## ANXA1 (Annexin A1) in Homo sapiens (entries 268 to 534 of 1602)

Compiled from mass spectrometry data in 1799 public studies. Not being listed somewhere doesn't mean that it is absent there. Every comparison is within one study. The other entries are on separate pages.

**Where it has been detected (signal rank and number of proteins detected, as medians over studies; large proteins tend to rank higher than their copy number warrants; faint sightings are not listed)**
nasal mucosa	#46 of 2400 (2 studies, 36 to 55)
K562 cells	#71 of 5900 (24 studies, middle half 36 to 170)
HFFF-TERT fibroblasts (Homo sapiens with Human betaherpesvirus 5)	#78 of 7000 (2 studies, 61 to 94)
monocyte-derived mature dendritic cells (Homo sapiens with Human alphaherpesvirus 1)	#58 of 3900 (1 study)
articular chondrocytes	#59 of 4000 (2 studies, 23 to 95)
kidney tubular epithelial cells	#90 of 9200 (1 study)
SCC13 cells	#62 of 4400 (1 study)
SK-N-SH cells (Homo sapiens with Severe acute respiratory syndrome coronavirus 2)	#64 of 4600 (1 study)
SGBS preadipocytes	#48 of 2600 (1 study)
A549-ACE2 cells (Homo sapiens with Severe acute respiratory syndrome coronavirus 2)	#71 of 5700 (3 studies, 15 to 130)
MCF10A cells	#55 of 3400 (11 studies, middle half 38 to 76)
mesangial cells	#78 of 6800 (1 study)
MDA-MB-231 cells	#61 of 4100 (40 studies, middle half 38 to 110)
carotid artery	#34 of 1200 (2 studies, 32 to 35)
lung airway cells	#37 of 1500 (1 study)
ERα-CALUX cells	#66 of 4700 (1 study)
A549-ACE2 cells	#73 of 5700 (3 studies, 14 to 160)
lung alveoli	#40 of 1700 (1 study)
lung tumor	#67 of 4700 (5 studies, 62 to 120)
143B cells	#66 of 4500 (1 study)
LX-2 cells	#84 of 7300 (2 studies, 55 to 110)
KYSE-270 cells	#91 of 8300 (1 study)
adipocytes	#62 of 3700 (2 studies, 21 to 100)
pancreatic tumor	#72 of 5100 (4 studies, 57 to 88)
tumor pericytes	#76 of 5600 (1 study)
MOLT-4 cells	#76 of 5600 (2 studies, 42 to 110)
cardiac endothelial cells	#94 of 8400 (1 study)
CFPAC-1 cells	#48 of 2200 (2 studies, 41 to 56)
CD34+ bone marrow cells	#67 of 4100 (1 study)
intrahepatic cholangiocarcinoma cell lines	#54 of 2700 (1 study)
LS1034 cells	#93 of 7900 (1 study)
endometrium	#66 of 4000 (1 study)
SW1990 cells	#88 of 7000 (1 study)
Hs 578T cells	#80 of 5800 (1 study)
RH36 cells	#69 of 4300 (1 study)
skeletal muscle myotubes	#62 of 3400 (2 studies, 26 to 98)
Caki-1 cells	#50 of 2200 (3 studies, 21 to 210)
MRC-5 cells (Homo sapiens with Simian adenovirus Y25 with Severe acute respiratory syndrome coronavirus 2)	#82 of 5900 (1 study)
786-O cells	#43 of 1600 (3 studies, 33 to 58)
MDA-MB-468 cells	#80 of 5600 (5 studies, 58 to 130)
epithelium overlying fibroblastic foci	#54 of 2500 (1 study)
ACHN cells	#63 of 3400 (1 study)
HK-2 cells (Homo sapiens with Severe acute respiratory syndrome coronavirus 2)	#71 of 4300 (1 study)
RERF-LC-KJ cells	#62 of 3300 (1 study)
tear fluid and conjunctival cells	#36 of 1100 (1 study)
ARPE-19 cells	#88 of 6600 (2 studies, 82 to 95)
BEAS-2B cells	#55 of 2500 (3 studies, 21 to 58)
outer annulus fibrosus	#43 of 1500 (1 study)
blood outgrowth endothelial cells	#100 of 8300 (1 study)
A549 cells (Homo sapiens with Human adenovirus C serotype 5)	#83 of 5600 (1 study)
gastric cancer cell lines	#96 of 7500 (1 study)
T cells	#68 of 3700 (7 studies, 29 to 1100)
BT-549 cells	#86 of 5900 (4 studies, 47 to 250)
HUVEC-CS cells	#87 of 5900 (1 study)
U2OS cells	#78 of 4800 (20 studies, middle half 58 to 120)
SU.86.86 cells	#100 of 7900 (1 study)
adipose-derived stem cells	#63 of 3100 (1 study)
Tig120 fibroblasts	#67 of 3500 (1 study)
A431 cells	#90 of 6200 (4 studies, 23 to 400)
neuroepithelial stem cells	#65 of 3200 (1 study)
olfactory mucosa	#67 of 3300 (1 study)
testicular peritubular cells	#59 of 2600 (2 studies)
monocyte-derived mature dendritic cells	#73 of 3900 (1 study)
lens capsule	#30 of 680 (2 studies, 23 to 38)
DU145 cells	#92 of 6200 (2 studies, 77 to 110)
DKFZ-BT66 cells	#89 of 5700 (1 study)
alveoli	#44 of 1400 (1 study)
NCI-H838 cells	#66 of 3100 (1 study)
bladder cancer cell lines	#83 of 4900 (1 study)
myotubes	#60 of 2500 (3 studies, 43 to 62)
CD4+ T cells	#62 of 2700 (5 studies, 20 to 2000)
liver endothelial cells	#110 of 8400 (1 study)
H1792 cells	#65 of 2900 (1 study)
pancreatic cancer cells	#100 of 7000 (2 studies, 89 to 120)
WPMY-1 cells	#68 of 3100 (1 study)
synovial membrane	#100 of 7000 (1 study)
Caki-2 cells	#56 of 2100 (2 studies, 40 to 73)
aortic endothelial cells	#97 of 6100 (2 studies, 49 to 140)
bone marrow	#77 of 3800 (2 studies, 69 to 85)
pelvis bone marrow	#92 of 5500 (1 study)
SiHa cells (Homo sapiens with Human papillomavirus type 16)	#78 of 3900 (1 study)
pancreatic duct-like organoids	#90 of 5200 (2 studies, 6 to 170)
MKN cells	#59 of 2200 (1 study)
iPSC-derived microglia	#86 of 4800 (4 studies, 60 to 240)
Calu-3 cells	#110 of 7400 (2 studies, 32 to 180)
dental pulp	#37 of 870 (1 study)
gastric tumor tissue	#49 of 1500 (1 study)
H292 cells	#52 of 1700 (1 study)
KM12SM cells	#100 of 6700 (1 study)
epidermis of skin equivalent	#77 of 3700 (1 study)
triple-negative breast cancer cells	#61 of 2300 (1 study)
cartilage	#32 of 620 (1 study)
lung	#71 of 3100 (11 studies, middle half 52 to 74)
intestinal epithelial cell monolayers	#96 of 5500 (1 study)
outer foreskin	#32 of 600 (1 study)
HFFF-TERT fibroblasts (Homo sapiens with Vaccinia virus)	#110 of 6900 (2 studies, 98 to 120)
high-grade glioma	#78 of 3500 (2 studies, 30 to 120)
PEO1 cells	#100 of 6300 (1 study)
LM2 cells	#110 of 7400 (1 study)
melanoma	#110 of 7300 (3 studies, 74 to 1300)
iPSC-derived astrocytes (Homo sapiens with JC polyomavirus)	#120 of 7600 (1 study)
renal proximal tubular epithelial cells	#120 of 7500 (1 study)
induced regulatory T cells	#80 of 3500 (1 study)
HFFF-TERT fibroblasts	#110 of 6900 (2 studies, 92 to 130)
skull	#88 of 4200 (2 studies, 33 to 140)
femoral artery	#82 of 3600 (1 study)
liver metastasis	#110 of 7000 (1 study)
AsPC-1 cells	#86 of 4000 (3 studies, 72 to 100)
MRC-5 cells	#81 of 3500 (3 studies, 19 to 110)
ChiPS4 cells	#85 of 3900 (1 study)
HEK293A cells	#91 of 4400 (1 study)
UT-7 cells	#110 of 5900 (1 study)
RD cells (Homo sapiens with Enterovirus A71)	#71 of 2600 (1 study)
pancreatic tumor stroma	#61 of 1900 (1 study)
H1299 cells	#120 of 7300 (3 studies, 100 to 240)
tumor interstitial fluid	#52 of 1400 (2 studies, 48 to 56)
VM-Cub-1 cells	#69 of 2400 (1 study)
inner limiting membrane	#37 of 670 (1 study)
H4 neuroglioma cells	#85 of 3500 (1 study)
glomerulus	#59 of 1600 (6 studies, 47 to 110)
MelJuSo cells	#100 of 5000 (2 studies, 34 to 170)
iPSC-derived macrophages	#98 of 4500 (4 studies, 76 to 160)
cultured adipocytes	#110 of 6000 (1 study)
breast lobules	#44 of 900 (1 study)
astrocytes (Homo sapiens with Human immunodeficiency virus 1 with Severe acute respiratory syndrome coronavirus 2)	#110 of 5600 (1 study)
inner annulus fibrosus	#46 of 970 (1 study)
muscle-tendon tissue	#81 of 3000 (1 study)
differentiated neurons	#84 of 3200 (1 study)
THP-1 cells (Homo sapiens with Mycobacterium marinum)	#82 of 3100 (1 study)
renal proximal tubular epithelial cells (Homo sapiens with BK polyomavirus)	#130 of 7500 (1 study)
nasopharyngeal swab (Homo sapiens with Severe acute respiratory syndrome coronavirus 2)	#15 of 100 (1 study)
spleen	#85 of 3200 (1 study)
HT-29 cells	#130 of 7100 (6 studies, 48 to 280)
enteroids	#120 of 6300 (1 study)
H1975 cells	#83 of 3000 (1 study)
LN-229 cells	#68 of 2000 (2 studies, 64 to 71)
T24 cells	#100 of 4400 (4 studies, 48 to 290)
occipital artery	#99 of 4200 (1 study)
inner foreskin	#37 of 580 (1 study)
macrophages	#92 of 3600 (2 studies, 27 to 160)
tonsil	#92 of 3600 (2 studies, 52 to 130)
regulatory T cells	#86 of 3100 (1 study)
H1944 cells	#80 of 2700 (1 study)
circulating osteoprogenitor cells	#83 of 2900 (1 study)
ES-2 cells	#110 of 4800 (1 study)
uterosacral ligament	#46 of 870 (1 study)
lung endothelial cells	#140 of 8500 (1 study)
iPSC-derived skeletal muscle cells	#54 of 1200 (1 study)
epidermis	#60 of 1400 (6 studies, 14 to 140)
EA.hy926 cells	#140 of 7900 (2 studies, 85 to 200)
mitral valve	#70 of 1900 (2 studies, 67 to 72)
2102Ep cells	#91 of 3200 (1 study)
dermis	#77 of 2300 (3 studies, 65 to 92)
brain endothelial cells	#150 of 8500 (1 study)
cortex-derived Silk-Ovarioids	#39 of 580 (1 study)
fibroblastic foci	#73 of 2000 (2 studies, 63 to 83)
tumor	#130 of 6200 (1 study)
pancreatic ductal adenocarcinoma xenograft (Homo sapiens with Mus musculus)	#87 of 2800 (1 study)
HFFF2 cells (Homo sapiens with Human betaherpesvirus 5)	#140 of 6800 (1 study)
HFF cells infected with parasites (Toxoplasma gondii with Homo sapiens)	#100 of 4000 (1 study)
kidney endothelial cells	#150 of 8500 (1 study)
glioblastoma stem cells	#90 of 2900 (2 studies, 22 to 160)
OVSAHO cells	#120 of 5000 (1 study)
mature scar	#63 of 1400 (1 study)
ovarian carcinoma	#110 of 4400 (1 study)
BT12 cells	#82 of 2400 (1 study)
breast	#81 of 2300 (6 studies, 33 to 110)
LS180 cells	#180 of 11000 (1 study)
fibroblasts (Homo sapiens with Murine respirovirus)	#150 of 7300 (1 study)
PANC-1 and stellate cell co-culture	#81 of 2200 (1 study)
sputum	#54 of 960 (5 studies, 15 to 84)
BPH1 cells	#70 of 1600 (1 study)
SUM159PT cells	#130 of 5600 (6 studies, 56 to 230)
HFE cells	#73 of 1700 (1 study)
lentoid bodies	#170 of 8700 (1 study)
KMS-34 cells	#120 of 4700 (1 study)
urothelial tumor cells	#110 of 3700 (1 study)
temporal artery	#120 of 4200 (1 study)
AC16 cells	#150 of 6500 (2 studies, 110 to 180)
SF188 cells	#96 of 2800 (1 study)
jaw bone	#25 of 190 (1 study)
PLB-985 cells	#140 of 5900 (1 study)
skin	#77 of 1800 (17 studies, middle half 67 to 86)
maternal-fetal contact region	#64 of 1200 (1 study)
aortic valve	#110 of 3800 (1 study)
adipose-derived mesenchymal stromal cells	#14 of 57 (1 study)
umbilical cord blood	#87 of 2200 (1 study)
NCI-H292 cells	#84 of 2000 (1 study)
intermediate monocytes	#120 of 4100 (1 study)
Ewing sarcoma cells	#160 of 7300 (1 study)
QBI-293 cells	#160 of 7000 (1 study)
acute myeloid leukemia cells	#120 of 4300 (1 study)
NUGC cells	#90 of 2200 (1 study)
vertebra bone marrow	#140 of 5400 (1 study)
NCI-H23 cells	#140 of 5400 (2 studies, 110 to 170)
HFFF-TERT fibroblasts (Homo sapiens with human cytomegalovirus)	#150 of 5800 (1 study)
SiHa cells	#73 of 1400 (1 study)
IGROV1 cells	#140 of 5200 (1 study)
medulla-derived Silk-Ovarioids	#47 of 580 (1 study)
colon submucosa/wall	#110 of 3000 (1 study)
THP-1 macrophages (Homo sapiens with Vaccinia virus)	#170 of 7200 (1 study)
dermal microvascular endothelial cells	#160 of 6700 (2 studies, 140 to 180)
RT-112 cells	#100 of 2600 (2 studies, 83 to 120)
pancreatic stroma	#88 of 2000 (1 study)
iPSC-derived astrocytes	#160 of 6800 (4 studies, 49 to 210)
stratum corneum	#120 of 3500 (1 study)
metastatic pancreatic ductal adenocarcinoma tumor	#160 of 7000 (1 study)
podocytes	#100 of 2700 (2 studies, 65 to 140)
endothelial cells	#100 of 2700 (2 studies, 75 to 130)
NP/inner annulus fibrosus	#63 of 990 (1 study)
KG-1 cells	#160 of 6000 (1 study)
meninges	#110 of 2800 (2 studies, 75 to 140)
internal thoracic artery endothelial cells	#110 of 3000 (1 study)
placenta	#82 of 1600 (3 studies, 23 to 89)
LGG275 astrocytoma cells	#150 of 5300 (1 study)
menstrual blood-derived mesenchymal stem cells	#74 of 1300 (1 study)
BLM cells	#180 of 7700 (1 study)
IMR-90 cells	#180 of 7500 (1 study)
SNU-C5 cells	#180 of 8000 (1 study)
nucleus pulposus	#60 of 830 (1 study)
PNT1A cells	#150 of 5300 (1 study)
WM-266-4 cells	#100 of 2500 (1 study)
fibroblasts (Homo sapiens with human cytomegalovirus)	#170 of 6600 (1 study)
JHOC-5 cells	#180 of 6900 (2 studies, 170 to 180)
myospheres	#110 of 2500 (1 study)
osteosarcoma cells	#180 of 7100 (1 study)
SUIT-2 cells	#100 of 2300 (2 studies, 96 to 110)
carotid atherosclerotic plaque	#120 of 3000 (2 studies, 97 to 140)
CD8+ CAR-T cells	#170 of 6400 (1 study)
SNU-C5 cells (Homo sapiens with Escherichia coli)	#210 of 9100 (1 study)
urothelial tumoroids	#130 of 3800 (1 study)
CCRF-CEM cells	#130 of 3600 (1 study)
midbrain organoids	#170 of 6300 (1 study)
bronchoalveolar lavage fluid (Homo sapiens with Severe acute respiratory syndrome coronavirus 2)	#59 of 720 (1 study)
articular cartilage	#55 of 630 (3 studies, 36 to 86)
CHP-212 cells	#96 of 1900 (1 study)
TIG-3 cells	#180 of 6700 (1 study)
arterial media	#57 of 670 (1 study)
colorectal tumor	#140 of 4000 (5 studies, 110 to 320)
DLD-1 cells	#140 of 4200 (8 studies, middle half 97 to 220)
breast tumor	#130 of 3200 (9 studies, middle half 67 to 210)
breast cell lines	#110 of 2300 (1 study)
PC-3 cells	#170 of 5800 (10 studies, middle half 130 to 220)
MEG-01 cells	#190 of 7300 (2 studies, 140 to 250)
thrombus	#96 of 1800 (2 studies, 75 to 120)
sural nerve	#70 of 920 (1 study)
mural thrombus	#96 of 1700 (1 study)
endometrial organoids	#76 of 1100 (1 study)
meningioma	#77 of 1100 (3 studies, 23 to 110)
giant cell tumor of bone cells	#200 of 7000 (1 study)
colon mucosa	#150 of 3700 (4 studies, 130 to 160)
QH cells	#140 of 3500 (1 study)
colon	#140 of 3500 (10 studies, middle half 120 to 150)
bile duct	#130 of 2800 (2 studies, 120 to 130)
HCC38 cells	#75 of 960 (1 study)
RCC4 cells	#190 of 6300 (1 study)
prostate	#120 of 2500 (5 studies, 86 to 210)
abdominal aorta	#60 of 600 (1 study)
jejunal enteroids	#200 of 6700 (1 study)
THP-1 cells (Homo sapiens with Semliki Forest virus)	#180 of 4900 (1 study)
palmar fascia	#32 of 160 (1 study)
trigeminal ganglion	#120 of 2300 (1 study)
mammary gland	#79 of 950 (1 study)
MUTZ-3 cells	#170 of 4200 (1 study)
paraganglioma	#150 of 3500 (1 study)
HBLAK cells	#130 of 2400 (1 study)
appendix	#120 of 2000 (1 study)